mutT2 (Putative 8-oxo-dGTP diphosphatase 2) in Mycobacterium tuberculosis [P9WIY1]

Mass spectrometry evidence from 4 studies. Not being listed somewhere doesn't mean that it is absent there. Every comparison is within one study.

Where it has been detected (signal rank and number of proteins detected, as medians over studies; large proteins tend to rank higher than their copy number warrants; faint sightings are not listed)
- cultured cells — no. 1000 of 1600 (2 studies, 890 to 1100)

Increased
- corramycin (0.125x MIC, 5 d) vs DMSO, in Mycobacterium tuberculosis H37Ra cells grown in 7H9 medium with OADC: quantified only in corramycin (n=4)

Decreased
- zinc-limited vs zinc-replete medium, in Mycobacterium tuberculosis H37Rv cultures in Sauton's medium: quantified only in Zn replete (n=3)
- acid stress pH 4.5 vs pH 6.5, in cell lysate of Mycobacterium tuberculosis clinical isolate S169 cultures: 1.7x (n=3)